Title: Tsfm (Elongation factor Ts, mitochondrial) in Rattus norvegicus

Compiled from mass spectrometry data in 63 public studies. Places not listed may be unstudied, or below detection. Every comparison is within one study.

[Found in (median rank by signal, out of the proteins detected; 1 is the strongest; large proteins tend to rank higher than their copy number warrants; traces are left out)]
• heart ventricle [no. 770 of 2100 (1 study)]
• kidney tubules [no. 1300 of 5900 (1 study)]
• INS-1E cells [no. 1700 of 10000 (1 study)]
• medial prefrontal cortex [no. 1300 of 4500 (1 study)]
• heart [no. 1100 of 3200 (10 studies, middle half 870 to 1300)]
• heart left ventricle [no. 1100 of 3300 (4 studies, 930 to 1400)]
• left ventricle [no. 1500 of 5400 (1 study)]
• glomerulus [no. 1600 of 6200 (1 study)]
• INS-1 cells [no. 1500 of 5000 (1 study)]
• nucleus accumbens [no. 1700 of 5900 (2 studies, 1600 to 1700)]
• right ventricle [no. 1600 of 5300 (1 study)]
• cardiomyocytes [no. 1400 of 4000 (3 studies, 930 to 1900)]
• spinal dorsal horn [no. 920 of 1700 (1 study)]
• PC12 cells [no. 1300 of 3600 (1 study)]
• ovary [no. 1100 of 2400 (1 study)]
• right atrium [no. 1800 of 5700 (1 study)]
• spinal cord [no. 1900 of 6200 (3 studies, 680 to 3000)]
• bone marrow mesenchymal stromal cells [no. 2100 of 7300 (1 study)]
• muscle [no. 940 of 1400 (1 study)]
• kidney [no. 1800 of 5100 (5 studies, 1400 to 3500)]
• atrial cardiomyocytes [no. 1700 of 4400 (1 study)]
• NR8383 cells [no. 2000 of 6000 (1 study)]
• left atrium [no. 2000 of 5600 (1 study)]
• neocortex [no. 1600 of 3300 (1 study)]
• cerebral cortex [no. 1800 of 3900 (1 study)]
• testis [no. 1500 of 2900 (3 studies, 1200 to 1900)]
• lateral septum [no. 1800 of 3800 (1 study)]
• liver [no. 1700 of 3600 (8 studies, middle half 1600 to 2100)]
• brain [no. 1800 of 3600 (4 studies, 1400 to 2900)]
• hippocampus [no. 2000 of 4600 (6 studies, 1300 to 3100)]
• cortical neurons [no. 2100 of 4700 (1 study)]
• R28 cells [no. 2000 of 4200 (1 study)]
• primary hepatocytes [no. 1500 of 2200 (1 study)]
• skeletal muscle [no. 1900 of 3400 (1 study)]
• frontal cortex [no. 2500 of 5800 (2 studies, 2300 to 2800)]
• medial amygdala [no. 2400 of 4500 (1 study)]
• thymus [no. 2300 of 3800 (1 study)]
• INS-1 832/13 cells [no. 2200 of 3200 (1 study)]
• primitive heart tube [no. 3700 of 7100 (1 study)]
• neurointermediate lobe of pituitary [no. 3900 of 7400 (2 studies)]
• lung [no. 3500 of 5100 (1 study)]
• heart primordium [no. 4400 of 7200 (1 study)]

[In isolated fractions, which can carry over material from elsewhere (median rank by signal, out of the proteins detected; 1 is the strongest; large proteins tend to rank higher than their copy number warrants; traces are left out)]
• INS-1E cells, membranes [no. 990 of 9300 (1 study)]

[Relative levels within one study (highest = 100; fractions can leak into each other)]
• kidney 100, testis 85, skeletal muscle 73, lung 31
• fractions of INS-1E cells: membranes 100, whole 55, nucleus 19, cytoplasm 2

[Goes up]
• spontaneously hypertensive vs normotensive Wistar Kyoto rats at 30 weeks — cerebral arteries of spontaneously hypertensive rats vs cerebral arteries of Wistar Kyoto rats — 1.6x (n=4)
• 3 days of differentiation vs undifferentiated myoblasts — membrane-enriched fraction of rat L6 myoblast cell line differentiated into myotubes — 1.6x (n=3)
• 7-day myotubes vs undifferentiated myoblasts — membrane-enriched fraction of rat L6 myoblast cell line differentiated into myotubes — 2.1x (n=3)

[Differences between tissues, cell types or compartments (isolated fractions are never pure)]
• cytoplasm vs total lysate — Rattus norvegicus INS-1E cells — 33x lower (n=3)
• membrane fraction vs total lysate — Rattus norvegicus INS-1E cells — 1.5x higher (n=3)
• nucleus vs total lysate — Rattus norvegicus INS-1E cells — 3.1x lower (n=3)
• left atrium vs left ventricle — heart tissue of rats — 1.8x lower (n=3)
• lung vs kidney — Rattus norvegicus — 3.4x lower (n=4)
• skeletal muscle vs liver, both fresh frozen — Rattus norvegicus — 1.9x higher (n=4)
• testis vs liver, both fresh frozen — Rattus norvegicus — 1.8x higher (n=4)